# MAGEA9 – Melanoma-associated antigen 9 in Homo sapiens

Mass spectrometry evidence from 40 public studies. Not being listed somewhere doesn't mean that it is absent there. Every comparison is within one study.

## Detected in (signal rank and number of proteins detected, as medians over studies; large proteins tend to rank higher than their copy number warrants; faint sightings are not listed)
JHOC-5 cells [#1000 of 6900 (2 studies, 900 to 1100)]
RC-K8 cells [#1600 of 7800 (1 study)]
C-33 A cells [#680 of 1400 (1 study)]
NCI-H838 cells [#1200 of 3100 (1 study)]
testis [#1800 of 5700 (1 study)]
WaGa cells (Homo sapiens with Merkel cell polyomavirus) [#1700 of 4200 (1 study)]
OE19 cells [#1500 of 3200 (1 study)]
MO3.13 cells [#1600 of 3200 (1 study)]
SCaBER cells [#2200 of 5400 (1 study)]
imBMEP-A cells [#1800 of 3500 (1 study)]
RH36 cells [#2200 of 4300 (1 study)]
Jurkat cells [#3000 of 6800 (5 studies, 1400 to 5400)]
PeTa cells [#2200 of 3700 (1 study)]
K562 cells [#3100 of 7000 (12 studies, middle half 2800 to 4100)]
A431 cells [#3700 of 7900 (1 study)]
RPMI-8226 cells [#2800 of 4500 (2 studies, 990 to 4700)]
SaOS-2 cells [#3700 of 7000 (1 study)]
RD cells [#4900 of 7700 (2 studies, 3200 to 6700)]

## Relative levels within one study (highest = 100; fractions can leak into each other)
SK-N-AS cells 100, Jurkat cells 15, HEK293T cells 3
SNU-182 cells 100, HuH-1 cells 6
Jurkat cells 100, A431 cells 78, K562 cells 19, SK-MEL-147 cells 10
JHOC-5 cells 100

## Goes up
venetoclax-azacitidine resistant subline vs parental — human HL-60 acute myeloid leukemia cells — quantified only in resistant (n=4)
elesclomol with CuCl2 vs vehicle (DMSO) — human HT-1080 fibrosarcoma cells — 2.5-fold (n=3)
squamous cell carcinoma vs adenocarcinoma — early-stage non-small cell lung cancer tumours — 2.2-fold (n=32)
STAU1 knockdown vs control — human RD embryonal rhabdomyosarcoma cells — 3-fold (n=3)
TA shRNA knockdown vs wild type (10 days) — human WaGa Merkel cell carcinoma cells — 2-fold (n=3)

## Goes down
erdafitinib-resistant vs parental — human JMSU1 bladder cancer cells — 1.6-fold (n=3)
imatinib-resistant ImR vs parental K562, both drug-free — human K562 chronic myeloid leukemia cells and their imatinib-resistant derivative ImR — 3.6-fold (n=4)